**LOC100807911 Peptidase M1 leukotriene A4 hydrolase/aminopeptidase C-terminal domain-containing protein, Glycine max**

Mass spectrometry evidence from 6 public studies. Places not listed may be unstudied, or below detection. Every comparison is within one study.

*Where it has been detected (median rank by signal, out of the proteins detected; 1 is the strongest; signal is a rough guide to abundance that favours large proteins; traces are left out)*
- root	#1000 of 5500 (1 study)
- radicle	#790 of 3100 (1 study)
- alternative protein food	#1100 of 4300 (1 study)
- tofu	#780 of 1300 (1 study)
- seed	#1500 of 3500 (1 study)
- leaf	#2500 of 7200 (1 study)